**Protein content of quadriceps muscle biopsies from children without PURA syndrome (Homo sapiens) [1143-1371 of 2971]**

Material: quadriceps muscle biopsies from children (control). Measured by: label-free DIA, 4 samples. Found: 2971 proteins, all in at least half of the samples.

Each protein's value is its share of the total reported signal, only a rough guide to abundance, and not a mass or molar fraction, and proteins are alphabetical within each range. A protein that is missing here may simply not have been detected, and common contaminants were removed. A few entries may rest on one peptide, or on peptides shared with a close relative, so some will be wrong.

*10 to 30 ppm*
{"gene": "ABHD14B", "accession": "Q96IU4", "protein": "Putative protein-lysine deacylase ABHD14B"}
{"gene": "ACAD8", "accession": "Q9UKU7", "protein": "Isobutyryl-CoA dehydrogenase, mitochondrial"}
{"gene": "ACADSB", "accession": "P45954", "protein": "Short/branched chain specific acyl-CoA dehydrogenase, mitochondrial"}
{"gene": "ADHFE1", "accession": "Q8IWW8", "protein": "Hydroxyacid-oxoacid transhydrogenase, mitochondrial"}
{"gene": "ADRM1", "accession": "Q16186", "protein": "Proteasomal ubiquitin receptor ADRM1"}
{"gene": "ADSS2", "accession": "P30520", "protein": "Adenylosuccinate synthetase isozyme 2"}
{"gene": "AGRN", "accession": "O00468", "protein": "Agrin"}
{"gene": "AGT", "accession": "P01019", "protein": "Angiotensinogen"}
{"gene": "AKR1A1", "accession": "P14550", "protein": "Aldo-keto reductase family 1 member A1"}
{"gene": "ALDH1A3", "accession": "P47895", "protein": "Retinaldehyde dehydrogenase 3"}
{"gene": "ALDH1L1", "accession": "O75891", "protein": "Cytosolic 10-formyltetrahydrofolate dehydrogenase"}
{"gene": "ANK3", "accession": "Q12955", "protein": "Ankyrin-3"}
{"gene": "ANXA4", "accession": "P09525", "protein": "Annexin A4"}
{"gene": "APCS", "accession": "P02743", "protein": "Serum amyloid P-component"}
{"gene": "APMAP", "accession": "Q9HDC9", "protein": "Adipocyte plasma membrane-associated protein"}
{"gene": "APOE", "accession": "P02649", "protein": "Apolipoprotein E"}
{"gene": "APRT", "accession": "P07741", "protein": "Adenine phosphoribosyltransferase"}
{"gene": "ARF5", "accession": "P84085", "protein": "ADP-ribosylation factor 5"}
{"gene": "ARHGAP1", "accession": "Q07960", "protein": "Rho GTPase-activating protein 1"}
{"gene": "ATAD3A", "accession": "Q9NVI7", "protein": "ATPase family AAA domain-containing protein 3A"}
{"gene": "ATP6V1B2", "accession": "P21281", "protein": "V-type proton ATPase subunit B, brain isoform"}
{"gene": "BPHL", "accession": "Q86WA6", "protein": "Serine hydrolase BPHL"}
{"gene": "C1S", "accession": "P09871", "protein": "Complement C1s subcomponent"}
{"gene": "C4A", "accession": "P0C0L4", "protein": "Complement C4-A"}
{"gene": "C8orf48", "accession": "Q96LL4", "protein": "Uncharacterized protein C8orf48"}
{"gene": "CALD1", "accession": "Q05682", "protein": "Caldesmon"}
{"gene": "CAMSAP2", "accession": "Q08AD1", "protein": "Calmodulin-regulated spectrin-associated protein 2"}
{"gene": "CAPN2", "accession": "P17655", "protein": "Calpain-2 catalytic subunit"}
{"gene": "CAPNS1", "accession": "P04632", "protein": "Calpain small subunit 1"}
{"gene": "CARM1", "accession": "Q86X55", "protein": "Histone-arginine methyltransferase CARM1"}
{"gene": "CD47", "accession": "Q08722", "protein": "Leukocyte surface antigen CD47"}
{"gene": "CDV3", "accession": "Q9UKY7", "protein": "Protein CDV3 homolog"}
{"gene": "CFB", "accession": "P00751", "protein": "Complement factor B"}
{"gene": "CHMP1B", "accession": "Q7LBR1", "protein": "Charged multivesicular body protein 1b"}
{"gene": "CHMP4B", "accession": "Q9H444", "protein": "Charged multivesicular body protein 4b"}
{"gene": "CILP", "accession": "O75339", "protein": "Cartilage intermediate layer protein 1"}
{"gene": "CISD2", "accession": "Q8N5K1", "protein": "CDGSH iron-sulfur domain-containing protein 2"}
{"gene": "CLTB", "accession": "P09497", "protein": "Clathrin light chain B"}
{"gene": "CMA1", "accession": "P23946", "protein": "Chymase"}
{"gene": "CMYA5", "accession": "Q8N3K9", "protein": "Cardiomyopathy-associated protein 5"}
{"gene": "COPS2", "accession": "P61201", "protein": "COP9 signalosome complex subunit 2"}
{"gene": "COPS4", "accession": "Q9BT78", "protein": "COP9 signalosome complex subunit 4"}
{"gene": "COPS6", "accession": "Q7L5N1", "protein": "COP9 signalosome complex subunit 6"}
{"gene": "COQ5", "accession": "Q5HYK3", "protein": "2-methoxy-6-polyprenyl-1,4-benzoquinol methylase, mitochondrial"}
{"gene": "COQ6", "accession": "Q9Y2Z9", "protein": "Ubiquinone biosynthesis monooxygenase COQ6, mitochondrial"}
{"gene": "CSRP1", "accession": "P21291", "protein": "Cysteine and glycine-rich protein 1"}
{"gene": "CTBP1", "accession": "Q13363", "protein": "C-terminal-binding protein 1"}
{"gene": "CTSG", "accession": "P08311", "protein": "Cathepsin G"}
{"gene": "CUL5", "accession": "Q93034", "protein": "Cullin-5"}
{"gene": "CYRIB", "accession": "Q9NUQ9", "protein": "CYFIP-related Rac1 interactor B"}
{"gene": "DDAH2", "accession": "O95865", "protein": "Putative hydrolase DDAH2"}
{"gene": "DDX17", "accession": "Q92841", "protein": "Probable ATP-dependent RNA helicase DDX17"}
{"gene": "DDX19B", "accession": "Q9UMR2", "protein": "ATP-dependent RNA helicase DDX19B"}
{"gene": "DDX5", "accession": "P17844", "protein": "Probable ATP-dependent RNA helicase DDX5"}
{"gene": "DEFA1/DEFA3", "accession": "P59665", "protein": "Neutrophil defensin 1"}
{"gene": "DENR", "accession": "O43583", "protein": "Density-regulated protein"}
{"gene": "DHX9", "accession": "Q08211", "protein": "ATP-dependent RNA helicase A"}
{"gene": "DNAJA3", "accession": "Q96EY1", "protein": "DnaJ homolog subfamily A member 3, mitochondrial"}
{"gene": "DUSP29", "accession": "Q68J44", "protein": "Dual specificity phosphatase 29"}
{"gene": "ECHDC3", "accession": "Q96DC8", "protein": "Enoyl-CoA hydratase domain-containing protein 3, mitochondrial"}
{"gene": "EHD3", "accession": "Q9NZN3", "protein": "EH domain-containing protein 3"}
{"gene": "EIF2S3", "accession": "P41091", "protein": "Eukaryotic translation initiation factor 2 subunit 3"}
{"gene": "EIF3B", "accession": "P55884", "protein": "Eukaryotic translation initiation factor 3 subunit B"}
{"gene": "EIF3C", "accession": "Q99613", "protein": "Eukaryotic translation initiation factor 3 subunit C"}
{"gene": "EIF3L", "accession": "Q9Y262", "protein": "Eukaryotic translation initiation factor 3 subunit L"}
{"gene": "EIF5", "accession": "P55010", "protein": "Eukaryotic translation initiation factor 5"}
{"gene": "EMD", "accession": "P50402", "protein": "Emerin"}
{"gene": "EMILIN1", "accession": "Q9Y6C2", "protein": "EMILIN-1"}
{"gene": "EML1", "accession": "O00423", "protein": "Echinoderm microtubule-associated protein-like 1"}
{"gene": "ENDOG", "accession": "Q14249", "protein": "Endonuclease G, mitochondrial"}
{"gene": "ENOPH1", "accession": "Q9UHY7", "protein": "Enolase-phosphatase E1"}
{"gene": "EPB41L2", "accession": "O43491", "protein": "Band 4.1-like protein 2"}
{"gene": "F13A1", "accession": "P00488", "protein": "Coagulation factor XIII A chain"}
{"gene": "FECH", "accession": "P22830", "protein": "Ferrochelatase, mitochondrial"}
{"gene": "FHOD1", "accession": "Q9Y613", "protein": "FH1/FH2 domain-containing protein 1"}
{"gene": "FLOT2", "accession": "Q14254", "protein": "Flotillin-2"}
{"gene": "FMOD", "accession": "Q06828", "protein": "Fibromodulin"}
{"gene": "FRMD3", "accession": "A2A2Y4", "protein": "FERM domain-containing protein 3"}
{"gene": "FUS", "accession": "P35637", "protein": "RNA-binding protein FUS"}
{"gene": "GLRX5", "accession": "Q86SX6", "protein": "Glutaredoxin-related protein 5, mitochondrial"}
{"gene": "GNPDA1", "accession": "P46926", "protein": "Glucosamine-6-phosphate deaminase 1"}
{"gene": "GSR", "accession": "P00390", "protein": "Glutathione reductase, mitochondrial"}
{"gene": "GSTA4", "accession": "O15217", "protein": "Glutathione S-transferase A4"}
{"gene": "H1-10", "accession": "Q92522", "protein": "Histone H1.10"}
{"gene": "H6PD", "accession": "O95479", "protein": "GDH/6PGL endoplasmic bifunctional protein"}
{"gene": "HDGF", "accession": "P51858", "protein": "Hepatoma-derived growth factor"}
{"gene": "HLA-B", "accession": "P01889", "protein": "HLA class I histocompatibility antigen, B alpha chain"}
{"gene": "HMGB2", "accession": "P26583", "protein": "High mobility group protein B2"}
{"gene": "HNRNPUL2", "accession": "Q1KMD3", "protein": "Heterogeneous nuclear ribonucleoprotein U-like protein 2"}
{"gene": "HRG", "accession": "P04196", "protein": "Histidine-rich glycoprotein"}
{"gene": "IAH1", "accession": "Q2TAA2", "protein": "Isoamyl acetate-hydrolyzing esterase 1 homolog"}
{"gene": "IDI2", "accession": "Q9BXS1", "protein": "Isopentenyl-diphosphate delta-isomerase 2"}
{"gene": "IGHV1-69", "accession": "P01742", "protein": "Immunoglobulin heavy variable 1-69"}
{"gene": "IGLV1-51", "accession": "P01701", "protein": "Immunoglobulin lambda variable 1-51"}
{"gene": "IGLV3-21", "accession": "P80748", "protein": "Immunoglobulin lambda variable 3-21"}
{"gene": "ILK", "accession": "Q13418", "protein": "Scaffold protein ILK"}
{"gene": "ISOC1", "accession": "Q96CN7", "protein": "Isochorismatase domain-containing protein 1"}
{"gene": "ITGB1", "accession": "P05556", "protein": "Integrin beta-1"}
{"gene": "KGD4", "accession": "P82909", "protein": "Alpha-ketoglutarate dehydrogenase component 4"}
{"gene": "KHSRP", "accession": "Q92945", "protein": "Far upstream element-binding protein 2"}
{"gene": "L2HGDH", "accession": "Q9H9P8", "protein": "L-2-hydroxyglutarate dehydrogenase, mitochondrial"}
{"gene": "LIMS1", "accession": "P48059", "protein": "LIM and senescent cell antigen-like-containing domain protein 1"}
{"gene": "LMAN1", "accession": "P49257", "protein": "Protein ERGIC-53"}
{"gene": "LPCAT3", "accession": "Q6P1A2", "protein": "Lysophospholipid acyltransferase 5"}
{"gene": "LSM7", "accession": "Q9UK45", "protein": "U6 snRNA-associated Sm-like protein LSm7"}
{"gene": "MAGT1", "accession": "Q9H0U3", "protein": "Dolichyl-diphosphooligosaccharide--protein glycosyltransferase subunit MAGT1"}
{"gene": "MAP1LC3B2/MAP1LC3B", "accession": "A6NCE7", "protein": "Microtubule-associated protein 1 light chain 3 beta 2"}
{"gene": "MAPK1", "accession": "P28482", "protein": "Mitogen-activated protein kinase 1"}
{"gene": "MAPK12", "accession": "P53778", "protein": "Mitogen-activated protein kinase 12"}
{"gene": "MAPRE2", "accession": "Q15555", "protein": "Microtubule-associated protein RP/EB family member 2"}
{"gene": "MARCKS", "accession": "P29966", "protein": "Myristoylated alanine-rich C-kinase substrate"}
{"gene": "MAT2A", "accession": "P31153", "protein": "S-adenosylmethionine synthase isoform type-2"}
{"gene": "MATR3", "accession": "P43243", "protein": "Matrin-3"}
{"gene": "MCAM", "accession": "P43121", "protein": "Cell surface glycoprotein MUC18"}
{"gene": "MECP2", "accession": "P51608", "protein": "Methyl-CpG-binding protein 2"}
{"gene": "MICOS13", "accession": "Q5XKP0", "protein": "MICOS complex subunit MIC13"}
{"gene": "MLH1", "accession": "P40692", "protein": "DNA mismatch repair protein Mlh1"}
{"gene": "MME", "accession": "P08473", "protein": "Neprilysin"}
{"gene": "MOB4", "accession": "Q9Y3A3", "protein": "MOB-like protein phocein"}
{"gene": "MSI2", "accession": "Q96DH6", "protein": "RNA-binding protein Musashi homolog 2"}
{"gene": "MT-CO1", "accession": "P00395", "protein": "Cytochrome c oxidase subunit 1"}
{"gene": "MTPN", "accession": "P58546", "protein": "Myotrophin"}
{"gene": "MTX2", "accession": "O75431", "protein": "Metaxin-2"}
{"gene": "MYO18A", "accession": "Q92614", "protein": "Unconventional myosin-XVIIIa"}
{"gene": "NAGK", "accession": "Q9UJ70", "protein": "N-acetyl-D-glucosamine kinase"}
{"gene": "NCK2", "accession": "O43639", "protein": "Cytoplasmic protein NCK2"}
{"gene": "NDUFA3", "accession": "O95167", "protein": "NADH dehydrogenase [ubiquinone] 1 alpha subcomplex subunit 3"}
{"gene": "NDUFV3", "accession": "P56181", "protein": "NADH dehydrogenase [ubiquinone] flavoprotein 3, mitochondrial"}
{"gene": "NHLRC2", "accession": "Q8NBF2", "protein": "NHL repeat-containing protein 2"}
{"gene": "NRAS", "accession": "P01111", "protein": "GTPase NRas"}
{"gene": "NRM", "accession": "Q8IXM6", "protein": "Nurim"}
{"gene": "OPA1", "accession": "O60313", "protein": "Dynamin-like GTPase OPA1, mitochondrial"}
{"gene": "PAFAH1B2", "accession": "P68402", "protein": "Platelet-activating factor acetylhydrolase IB subunit alpha2"}
{"gene": "PAFAH1B3", "accession": "Q15102", "protein": "Platelet-activating factor acetylhydrolase IB subunit alpha1"}
{"gene": "PALM2AKAP2", "accession": "Q9Y2D5", "protein": "PALM2-AKAP2 fusion protein"}
{"gene": "PANK4", "accession": "Q9NVE7", "protein": "4'-phosphopantetheine phosphatase"}
{"gene": "PCOLCE", "accession": "Q15113", "protein": "Procollagen C-endopeptidase enhancer 1"}
{"gene": "PDCD5", "accession": "O14737", "protein": "Programmed cell death protein 5"}
{"gene": "PDCD6IP", "accession": "Q8WUM4", "protein": "Programmed cell death 6-interacting protein"}
{"gene": "PDIA6", "accession": "Q15084", "protein": "Protein disulfide-isomerase A6"}
{"gene": "PECAM1", "accession": "P16284", "protein": "Platelet endothelial cell adhesion molecule"}
{"gene": "PERM1", "accession": "Q5SV97", "protein": "PGC-1 and ERR-induced regulator in muscle protein 1"}
{"gene": "PFDN2", "accession": "Q9UHV9", "protein": "Prefoldin subunit 2"}
{"gene": "PGLS", "accession": "O95336", "protein": "6-phosphogluconolactonase"}
{"gene": "PPP1CB", "accession": "P62140", "protein": "Serine/threonine-protein phosphatase PP1-beta catalytic subunit"}
{"gene": "PPP1R7", "accession": "Q15435", "protein": "Protein phosphatase 1 regulatory subunit 7"}
{"gene": "PPP3CB", "accession": "P16298", "protein": "Serine/threonine-protein phosphatase 2B catalytic subunit beta isoform"}
{"gene": "PPP3R1", "accession": "P63098", "protein": "Calcineurin subunit B type 1"}
{"gene": "PRDX4", "accession": "Q13162", "protein": "Peroxiredoxin-4"}
{"gene": "PRKAA2", "accession": "P54646", "protein": "5'-AMP-activated protein kinase catalytic subunit alpha-2"}
{"gene": "PRKAB2", "accession": "O43741", "protein": "5'-AMP-activated protein kinase subunit beta-2"}
{"gene": "PRKDC", "accession": "P78527", "protein": "DNA-dependent protein kinase catalytic subunit"}
{"gene": "PRMT5", "accession": "O14744", "protein": "Protein arginine N-methyltransferase 5"}
{"gene": "PROCR", "accession": "Q9UNN8", "protein": "Endothelial protein C receptor"}
{"gene": "PSMD1", "accession": "Q99460", "protein": "26S proteasome non-ATPase regulatory subunit 1"}
{"gene": "PSMD2", "accession": "Q13200", "protein": "26S proteasome non-ATPase regulatory subunit 2"}
{"gene": "PSMD5", "accession": "Q16401", "protein": "26S proteasome non-ATPase regulatory subunit 5"}
{"gene": "PSME2", "accession": "Q9UL46", "protein": "Proteasome activator complex subunit 2"}
{"gene": "PSMF1", "accession": "Q92530", "protein": "Proteasome inhibitor PI31 subunit"}
{"gene": "PTGES3", "accession": "Q15185", "protein": "Prostaglandin E synthase 3"}
{"gene": "RAB18", "accession": "Q9NP72", "protein": "Ras-related protein Rab-18"}
{"gene": "RALY", "accession": "Q9UKM9", "protein": "RNA-binding protein Raly"}
{"gene": "RBP4", "accession": "P02753", "protein": "Retinol-binding protein 4"}
{"gene": "REEP5", "accession": "Q00765", "protein": "Receptor expression-enhancing protein 5"}
{"gene": "RNPEP", "accession": "Q9H4A4", "protein": "Aminopeptidase B"}
{"gene": "RPL10", "accession": "P27635", "protein": "Large ribosomal subunit protein uL16"}
{"gene": "RPL18A", "accession": "Q02543", "protein": "Large ribosomal subunit protein eL20"}
{"gene": "RPL36", "accession": "Q9Y3U8", "protein": "Large ribosomal subunit protein eL36"}
{"gene": "RPL9", "accession": "P32969", "protein": "Large ribosomal subunit protein uL6"}
{"gene": "RPLP2", "accession": "P05387", "protein": "Large ribosomal subunit protein P2"}
{"gene": "RPS29", "accession": "P62273", "protein": "Small ribosomal subunit protein uS14"}
{"gene": "RTRAF", "accession": "Q9Y224", "protein": "RNA transcription, translation and transport factor protein"}
{"gene": "SAMHD1", "accession": "Q9Y3Z3", "protein": "Deoxynucleoside triphosphate triphosphohydrolase SAMHD1"}
{"gene": "SAR1A", "accession": "Q9NR31", "protein": "Small COPII coat GTPase SAR1A"}
{"gene": "SARS1", "accession": "P49591", "protein": "Serine--tRNA ligase, cytoplasmic"}
{"gene": "SART3", "accession": "Q15020", "protein": "Spliceosome associated factor 3, U4/U6 recycling protein"}
{"gene": "SDHC", "accession": "Q99643", "protein": "Succinate dehydrogenase cytochrome b560 subunit, mitochondrial"}
{"gene": "SELENOW", "accession": "P63302", "protein": "Selenoprotein W"}
{"gene": "SERPINB6", "accession": "P35237", "protein": "Serpin B6"}
{"gene": "SERPIND1", "accession": "P05546", "protein": "Heparin cofactor 2"}
{"gene": "SET", "accession": "Q01105", "protein": "Protein SET"}
{"gene": "SLC16A3", "accession": "O15427", "protein": "Monocarboxylate transporter 4"}
{"gene": "SLC35A4", "accession": "L0R6Q1", "protein": "SLC35A4 upstream open reading frame protein"}
{"gene": "SLIRP", "accession": "Q9GZT3", "protein": "SRA stem-loop-interacting RNA-binding protein, mitochondrial"}
{"gene": "SND1", "accession": "Q7KZF4", "protein": "Staphylococcal nuclease domain-containing protein 1"}
{"gene": "SNRPB/SNRPN", "accession": "P14678", "protein": "Small nuclear ribonucleoprotein-associated proteins B and B'"}
{"gene": "SNRPD1", "accession": "P62314", "protein": "Small nuclear ribonucleoprotein Sm D1"}
{"gene": "SNRPD2", "accession": "P62316", "protein": "Small nuclear ribonucleoprotein Sm D2"}
{"gene": "SNTB1", "accession": "Q13884", "protein": "Beta-1-syntrophin"}
{"gene": "SNU13", "accession": "P55769", "protein": "NHP2-like protein 1"}
{"gene": "SNX1", "accession": "Q13596", "protein": "Sorting nexin-1"}
{"gene": "SNX27", "accession": "Q96L92", "protein": "Sorting nexin-27"}
{"gene": "SPRYD4", "accession": "Q8WW59", "protein": "SPRY domain-containing protein 4"}
{"gene": "SRI", "accession": "P30626", "protein": "Sorcin"}
{"gene": "SRP9", "accession": "P49458", "protein": "Signal recognition particle 9 kDa protein"}
{"gene": "SRSF6", "accession": "Q13247", "protein": "Serine/arginine-rich splicing factor 6"}
{"gene": "STRAP", "accession": "Q9Y3F4", "protein": "Serine-threonine kinase receptor-associated protein"}
{"gene": "STT3A", "accession": "P46977", "protein": "Dolichyl-diphosphooligosaccharide--protein glycosyltransferase subunit STT3A"}
{"gene": "STT3B", "accession": "Q8TCJ2", "protein": "Dolichyl-diphosphooligosaccharide--protein glycosyltransferase subunit STT3B"}
{"gene": "STUB1", "accession": "Q9UNE7", "protein": "E3 ubiquitin-protein ligase CHIP"}
{"gene": "TBC1D17", "accession": "Q9HA65", "protein": "TBC1 domain family member 17"}
{"gene": "TBCB", "accession": "Q99426", "protein": "Tubulin-folding cofactor B"}
{"gene": "TFAM", "accession": "Q00059", "protein": "Transcription factor A, mitochondrial"}
{"gene": "TGM2", "accession": "P21980", "protein": "Protein-glutamine gamma-glutamyltransferase 2"}
{"gene": "THEM6", "accession": "Q8WUY1", "protein": "Protein THEM6"}
{"gene": "TIMM13", "accession": "Q9Y5L4", "protein": "Mitochondrial import inner membrane translocase subunit Tim13"}
{"gene": "TKT", "accession": "P29401", "protein": "Transketolase"}
{"gene": "TLN2", "accession": "Q9Y4G6", "protein": "Talin-2"}
{"gene": "TMA7", "accession": "Q9Y2S6", "protein": "Translation machinery-associated protein 7"}
{"gene": "TMEM11", "accession": "P17152", "protein": "Transmembrane protein 11, mitochondrial"}
{"gene": "TMEM143", "accession": "Q96AN5", "protein": "Transmembrane protein 143"}
{"gene": "TMEM205", "accession": "Q6UW68", "protein": "Transmembrane protein 205"}
{"gene": "TMX3", "accession": "Q96JJ7", "protein": "Protein disulfide-isomerase TMX3"}
{"gene": "TNS1", "accession": "Q9HBL0", "protein": "Tensin-1"}
{"gene": "TOLLIP", "accession": "Q9H0E2", "protein": "Toll-interacting protein"}
{"gene": "TOM1", "accession": "O60784", "protein": "Target of Myb1 membrane trafficking protein"}
{"gene": "TRAPPC5", "accession": "Q8IUR0", "protein": "Trafficking protein particle complex subunit 5"}
{"gene": "TRIP10", "accession": "Q15642", "protein": "Cdc42-interacting protein 4"}
{"gene": "TSN", "accession": "Q15631", "protein": "Translin"}
{"gene": "TSTD1", "accession": "Q8NFU3", "protein": "Thiosulfate:glutathione sulfurtransferase"}
{"gene": "TXLNB", "accession": "Q8N3L3", "protein": "Beta-taxilin"}
{"gene": "UCHL1", "accession": "P09936", "protein": "Ubiquitin carboxyl-terminal hydrolase isozyme L1"}
{"gene": "UCHL3", "accession": "P15374", "protein": "Ubiquitin carboxyl-terminal hydrolase isozyme L3"}
{"gene": "UQCC5", "accession": "Q8WVI0", "protein": "Ubiquinol-cytochrome c reductase complex assembly factor 5"}
{"gene": "VAMP3", "accession": "Q15836", "protein": "Vesicle-associated membrane protein 3"}
{"gene": "VPS29", "accession": "Q9UBQ0", "protein": "Vacuolar protein sorting-associated protein 29"}
{"gene": "WDR17", "accession": "Q8IZU2", "protein": "WD repeat-containing protein 17"}
{"gene": "XRCC6", "accession": "P12956", "protein": "X-ray repair cross-complementing protein 6"}
{"gene": "YWHAQ", "accession": "P27348", "protein": "14-3-3 protein theta"}